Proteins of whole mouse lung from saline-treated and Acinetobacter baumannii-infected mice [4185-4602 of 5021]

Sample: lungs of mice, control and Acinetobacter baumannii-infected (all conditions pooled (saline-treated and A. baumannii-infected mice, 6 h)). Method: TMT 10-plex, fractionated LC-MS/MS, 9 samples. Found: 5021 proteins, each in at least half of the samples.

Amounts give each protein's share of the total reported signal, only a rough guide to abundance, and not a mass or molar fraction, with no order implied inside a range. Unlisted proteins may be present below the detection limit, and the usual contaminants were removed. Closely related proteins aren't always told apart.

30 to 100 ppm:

| gene | protein id |
| --- | --- |
| Abcb10 | Q9JI39 |
| Acot8 | P58137 |
| Afap1 | Q80YS6 |
| Amotl2 | Q8K371 |
| Anapc4 | Q91W96 |
| Ankrd50 | F7BE84 |
| Ap3s2 | Q8BSZ2 |
| Armc1 | Q9D7A8 |
| Atp7a | Q64430 |
| Bod1l | E9Q6J5 |
| Bst2 | Q8R2Q8 |
| Cacnb2/Cacnb1 | Q8CC27 |
| Card11 | Q8CIS0 |
| Ccdc43 | Q9CR29 |
| Cfap20 | Q8BTU1 |
| Coa7 | Q921H9 |
| Cope | O89079 |
| Coq9 | Q8K1Z0 |
| Cr1l | Q64735 |
| Cyp39a1 | Q9JKJ9 |
| Daam2 | Q80U19 |
| Dffa | O54786 |
| Dgkh | D3YXJ0 |
| Dhtkd1 | A2ATU0 |
| Dnajc19 | Q9CQV7 |
| Dnmbp | Q6TXD4 |
| Eif4enif1 | Q9EST3 |
| Fbxo22 | Q78JE5 |
| Fgr | P14234 |
| Foxk1 | P42128 |
| Fyb1 | O35601 |
| Galm | Q8K157 |
| Gbp5 | Q8CFB4 |
| Gpat4/Gpat3 | Q8K2C8 |
| Heatr3 | Q8BQM4 |
| Heatr6 | Q6P1G0 |
| Herc4 | Q6PAV2 |
| Hmgcs2 | P54869 |
| Hsd17b8 | P50171 |
| Isoc2a | P85094 |
| Kalrn | A2CG49 |
| Kdm2a | P59997 |
| Lars2 | Q8VDC0 |
| Lpcat3 | Q91V01 |
| Maged1 | Q9QYH6 |
| Man1a1 | P45700 |
| Man1a2 | P39098 |
| Map4k5 | Q8BPM2 |
| Map7 | O88735 |
| Marcksl1 | P28667 |
| Mcm2 | P97310 |
| Mettl3 | Q8C3P7 |
| Micu1 | Q8VCX5 |
| Mief1 | Q8BGV8 |
| Mob3a/Mob3b | Q8BSU7 |
| Morf4l2 | Q9R0Q4 |
| Nav1 | Q8CH77 |
| Ncam1 | P13595 |
| Orm1 | Q60590 |
| Pdcd4 | Q61823 |
| Pelo | Q80X73 |
| Phka1 | P18826 |
| Phlda3 | Q9WV95 |
| Pip4k2c | Q91XU3 |
| Pkp3 | Q9QY23 |
| Plcl1 | Q3USB7 |
| Plod2 | Q9R0B9 |
| Pmpcb | Q9CXT8 |
| Pogz | Q8BZH4 |
| Ppig | A2AR02 |
| Ppp1r37 | Q8BKR5 |
| Prickle2 | Q80Y24 |
| Psmg2 | Q9EST4 |
| Rap2b | P61226 |
| Rassf1 | Q99MK9 |
| Rbm27 | Q5SFM8 |
| Rngtt | O55236 |
| Rpl22 | P67984 |
| Rrp12 | Q6P5B0 |
| Ryr2 | E9Q401 |
| Scaf8/Scaf4 | Q6DID3 |
| Sdf4 | Q61112 |
| Sh3bgrl2 | Q8BG73 |
| Sh3pxd2a | O89032 |
| Slc39a8 | Q91W10 |
| Smap | Q9R0P4 |
| Tbcc | Q8VCN9 |
| Tgfb1 | P04202 |
| Tgfbr3 | O88393 |
| Thtpa | Q8JZL3 |
| Tspan15 | F7BWT7 |
| Ube2d3 | P61079 |
| Ube4b | Q9ES00 |
| Uqcc1 | Q9CWU6 |
| Uqcr10 | Q8R1I1 |
| Utp4 | Q8R2N2 |
| Vps13d | B1ART1 |
| Wapl | Q65Z40 |
| Znf740 | Q6NZQ6 |

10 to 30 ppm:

| gene | accession |
| --- | --- |
| Aacs | Q9D2R0 |
| Aarsd1 | Q3THG9 |
| Abca2 | P41234 |
| Ablim2 | Q8BL65 |
| Abraxas2 | Q3TCJ1 |
| Adam15 | O88839 |
| Adcy4 | Q91WF3 |
| Agap3 | Q8VHH5 |
| Agfg2 | Q80WC7 |
| Agpat2 | Q8K3K7 |
| Ahctf1 | Q8CJF7 |
| Aida | Q8C4Q6 |
| Aldh18a1 | Q9Z110 |
| Alkbh5 | Q3TSG4 |
| Alox5 | P48999 |
| Amy2a5/Amy1 | P00688 |
| Anapc2 | Q8BZQ7 |
| Antxr1 | Q9CZ52 |
| Ap1s2 | Q9DB50 |
| Ap2s1 | P62743 |
| Arhgap18 | Q8K0Q5 |
| Arrb2 | Q91YI4 |
| Ascc2 | Q91WR3 |
| Atg101 | Q9D8Z6 |
| Atg4b | Q8BGE6 |
| Atp5me | Q06185 |
| Babam1 | Q3UI43 |
| Bad | Q61337 |
| Bag5 | Q8CI32 |
| Bles03 | Q8VD62 |
| Bnip2 | O54940 |
| Bola2 | Q8BGS2 |
| Brat1 | Q8C3R1 |
| Brd2 | Q7JJ13 |
| Btd | Q8CIF4 |
| Bzw2 | Q91VK1 |
| C5ar1 | P30993 |
| Cactin | Q9CS00 |
| Calhm2 | Q8VEC4 |
| Cant1 | Q8VCF1 |
| Ccdc12 | Q8R344 |
| Ccdc187 | Q8C5V8 |
| Ccdc88a | Q5SNZ0 |
| Ccz1 | Q8C1Y8 |
| Cdc42ep1 | Q91W92 |
| Cdr2l | A2A6T1 |
| Cds2 | Q99L43 |
| Cep83 | Q9D5R3 |
| Cers6 | Q8C172 |
| Cetn3 | O35648 |
| Cfd | P03953 |
| Clcn7 | O70496 |
| Clpx | Q9JHS4 |
| Cnot10 | Q8BH15 |
| Cog2 | Q921L5 |
| Cog8 | Q9JJA2 |
| Cops8 | Q8VBV7 |
| Cox7a2 | P48771 |
| Cpne9/Cpne5 | Q1RLL3 |
| Cpsf2 | O35218 |
| Crem | D3Z7P7 |
| Crlf3 | Q9Z2L7 |
| Csgalnact2 | Q8C1F4 |
| Csnk1g1 | Q8BTH8 |
| Cwf19l1 | Q8CI33 |
| Cxxc1 | Q9CWW7 |
| Dach1 | Q9QYB2 |
| Dcaf7 | P61963 |
| Dis3 | Q9CSH3 |
| Dlg3 | P70175 |
| Dnm1 | P39053 |
| Dnttip2 | Q8R2M2 |
| Dpagt1 | P42867 |
| Dsg2 | O55111 |
| Dtnb | O70585 |
| Dynlt3 | P56387 |
| Eef2k | O08796 |
| Eepd1 | Q3TGW2 |
| Ehbp1 | Q69ZW3 |
| Eif2b1 | Q99LC8 |
| Eif2b2 | Q99LD9 |
| Elmo3 | Q8BYZ7 |
| Elovl1 | Q9JLJ5 |
| Emc2 | Q9CRD2 |
| Emc4 | Q9CZX9 |
| Entpd5 | Q9WUZ9 |
| Ep400 | Q8CHI8 |
| Eri3 | Q8C460 |
| Ermap | Q9JLN5 |
| F10 | O88947 |
| F13b | Q07968 |
| Fam162a | Q9D6U8 |
| Fcer1g | P20491 |
| Fdxr | Q61578 |
| Fntb | Q8K2I1 |
| Foxo3 | Q9WVH4 |
| Frmd4a | Q8BIE6 |
| Frmd4b | Q920B0 |
| Fstl1 | Q62356 |
| Galnt1/Galnt13 | O08912 |
| Gcdh | Q60759 |
| Gdpd1 | Q9CRY7 |
| Gemin5 | Q8BX17 |
| Gfer | P56213 |
| Gga2 | Q6P5E6 |
| Gipc1 | Q9Z0G0 |
| Gipc3 | Q8R5M0 |
| Glrx5 | Q80Y14 |
| Gm12250 | Q0GUM3 |
| Gmip | Q6PGG2 |
| Gmpr | Q9DCZ1 |
| Gnai1 | B2RSH2 |
| Gngt2 | Q61017 |
| Golph3 | Q9CRA5 |
| Gosr1 | O88630 |
| Gp1bb | P56400 |
| Gtf2f1 | Q3THK3 |
| Gtf3c5 | Q8R2T8 |
| Gtpbp4 | Q99ME9 |
| H2-DMb1 | P35737 |
| Hdac4 | Q6NZM9 |
| Heca | Q3V1N5 |
| Hectd4 | E9Q2E4 |
| Hemk2 | Q6SKR2 |
| Herc1 | E9PZP8 |
| Hint3 | Q9CPS6 |
| Hmbox1 | Q8BJA3 |
| Hmgcs1 | Q8JZK9 |
| Hook1 | Q8BIL5 |
| Hoxa5/Hoxb5/Hoxc9/… | P09021 |
| Hpf1 | Q8CFE2 |
| Hspa13 | Q8BM72 |
| Ifi30 | Q9ESY9 |
| Ikbkg | O88522 |
| Irx1 | P81068 |
| Isca2 | Q9DCB8 |
| Itch | Q8C863 |
| Jagn1 | Q5XKN4 |
| Kansl3 | A2RSY1 |
| Kctd10/Tnfaip1/Kctd13 | Q922M3 |
| Kgd4 | Q9CQX8 |
| Khnyn | Q80U38 |
| Kifbp | Q6ZPU9 |
| Kti12 | Q9D1R2 |
| Lamtor1 | Q9CQ22 |
| Lamtor5 | Q9D1L9 |
| Letmd1 | Q924L1 |
| Lgals8 | Q9JL15 |
| Lig1 | P37913 |
| Lix1l | Q8BQ89 |
| Lpgat1 | Q91YX5 |
| Map1a | Q9QYR6 |
| Map1lc3a/Map1lc3b | Q91VR7 |
| Max | P28574 |
| Mbnl2 | Q8C181 |
| Mbp | P04370 |
| Mcl1 | P97287 |
| Mcm5 | P49718 |
| Mcmbp | Q8R3C0 |
| Meak7 | Q8K0P3 |
| Mecr | Q9DCS3 |
| Mettl13 | Q91YR5 |
| Mios | Q8VE19 |
| Mkrn1 | Q9QXP6 |
| Mon1b | Q8BMQ8 |
| Mrpl39 | Q9JKF7 |
| Msln | Q61468 |
| Myoz2 | Q9JJW5 |
| Naa25 | Q8BWZ3 |
| Nat9 | Q3UG98 |
| Nckap1l | Q8K1X4 |
| Ndst1 | Q3UHN9 |
| Ndufa3 | Q9CQ91 |
| Ndufs4 | Q9CXZ1 |
| Necap1 | Q9CR95 |
| Nectin2 | P32507 |
| Nfic | P70255 |
| Nfxl1 | E9Q8I7 |
| Nme7 | Q9QXL8 |
| Nol3 | Q9D1X0 |
| Nop53 | Q8BK35 |
| Npas2/Clock | P97460 |
| Nsrp1 | Q5NCR9 |
| Nt5c3b | Q3UFY7 |
| Ntpcr | Q9CQA9 |
| Nudt16l1 | Q8VHN8 |
| Nudt5 | Q9JKX6 |
| Osgep | Q8BWU5 |
| Otulin | Q3UCV8 |
| P01647 | P01647 |
| P2rx4 | Q9JJX6 |
| P3h1 | Q3V1T4 |
| Padi2 | Q08642 |
| Pak4/Pak5 | Q8BTW9 |
| Parn | Q8VDG3 |
| Pbld2 | Q9CXN7 |
| Pcolce2 | Q8R4W6 |
| Pdp1 | Q3UV70 |
| Pgs1 | Q8BHF7 |
| Phc2 | Q9QWH1 |
| Phip | Q8VDD9 |
| Phrf1 | A6H619 |
| Pi4k2a | Q2TBE6 |
| Pik3cg | Q9JHG7 |
| Pip4k2b | Q80XI4 |
| Pitpnm1 | O35954 |
| Pkd2 | O35245 |
| Plau/St14 | P06869 |
| Plbd2 | Q3TCN2 |
| Pld3 | O35405 |
| Plekha6 | Q7TQG1 |
| Plekhf2 | Q91WB4 |
| Plscr4 | P58196 |
| Plxna4 | Q80UG2 |
| Ppil3 | Q9D6L8 |
| Ppp1r10 | Q80W00 |
| Ppp1r13b | Q62415 |
| Ppp2r1b | Q7TNP2 |
| Ppp3cb | P48453 |
| Ppp6r1 | Q7TSI3 |
| Prcp | Q7TMR0 |
| Prex1 | Q69ZK0 |
| Prg2 | Q61878 |
| Prpf39 | Q8K2Z2 |
| Prune1 | Q8BIW1 |
| Psmd10 | Q9Z2X2 |
| Pstpip1 | P97814 |
| Ptcd3 | Q14C51 |
| Ptrhd1 | D3Z4S3 |
| Pym1 | Q8CHP5 |
| Q91Z58 | Q91Z58 |
| Rab23 | P35288 |
| Rab32 | Q9CZE3 |
| Rab34 | Q64008 |
| Rab8b | P61028 |
| Ralgapa2 | A3KGS3 |
| Ranbp3 | Q9CT10 |
| Rarres2 | Q9DD06 |
| Rasa4 | Q6PFQ7 |
| Rbck1 | Q9WUB0 |
| Rbm17 | Q8JZX4 |
| Rbm28 | Q8CGC6 |
| Rbx1 | P62878 |
| Rgcc | Q9DBX1 |
| Rgs19 | Q9CX84 |
| Rhoc | Q62159 |
| Riok2 | Q9CQS5 |
| Rnaset2b/Rnaset2a | C0HKG6 |
| Rps29 | P62274 |
| Rsf1 | E9PWW9 |
| Rsph3b/Rsph3a | Q9DA80 |
| Sav1 | Q8VEB2 |
| Sdf2 | Q9DCT5 |
| Secisbp2 | Q3U1C4 |
| Sel1l | Q9Z2G6 |
| Setd1a | E9PYH6 |
| Sfxn2 | Q925N2 |
| Shc1 | P98083 |
| Sipa1l3 | G3X9J0 |
| Slc1a4 | O35874 |
| Slc25a51 | Q5HZI9 |
| Slc27a3 | O88561 |
| Slc30a1 | Q60738 |
| Slc38a10 | Q5I012 |
| Slc44a3 | Q921V7 |
| Slc9a1 | Q61165 |
| Slirp | Q9D8T7 |
| Smc4 | Q8CG47 |
| Spcs3 | Q6ZWQ7 |
| Spn | P15702 |
| Spns1 | Q8R0G7 |
| Sptbn2 | Q68FG2 |
| Srm | Q64674 |
| Ssu72 | Q9CY97 |
| Steep1 | Q8VDP2 |
| Stx8 | O88983 |
| Tapt1 | Q4VBD2 |
| Tars3 | Q8BLY2 |
| Tasor | Q69ZR9 |
| Tbc1d23 | Q8K0F1 |
| Tbck | Q8BM85 |
| Tcf25 | Q8R3L2 |
| Tgfbr2 | Q62312 |
| Thumpd3 | P97770 |
| Timm23 | Q9WTQ8 |
| Tjp3 | Q9QXY1 |
| Tmem160 | Q9D938 |
| Tmem63b | Q3TWI9 |
| Tmx1 | Q8VBT0 |
| Tmx4 | Q8C0L0 |
| Tomm20 | Q9DCC8 |
| Tomm5 | B1AXP6 |
| Trappc1 | Q5NCF2 |
| Trappc10 | Q3TLI0 |
| Trmt112 | Q9DCG9 |
| Tsfm | Q9CZR8 |
| Tspan18 | Q80WR1 |
| Ttc27 | Q8CD92 |
| Ube2g1 | P62254 |
| Ube2q1 | Q7TSS2 |
| Uckl1 | Q91YL3 |
| Unk | Q8BL48 |
| Uros | P51163 |
| Usp12 | Q9D9M2 |
| Usp25 | P57080 |
| Vamp5 | Q9Z2P8 |
| Vav2 | Q60992 |
| Vps41 | Q5KU39 |
| Wdr20 | Q9D5R2 |
| Wdr33 | Q8K4P0 |
| Wdr81 | Q5ND34 |
| Wipf2 | Q6PEV3 |
| Wrnip1 | Q91XU0 |
| Xpc | P51612 |
| Xrcc6 | P23475 |
| Xrn1 | P97789 |
| Yipf3 | Q3UDR8 |
| Zbtb16 | Q3UQ17 |
| Zc3h14 | Q8BJ05 |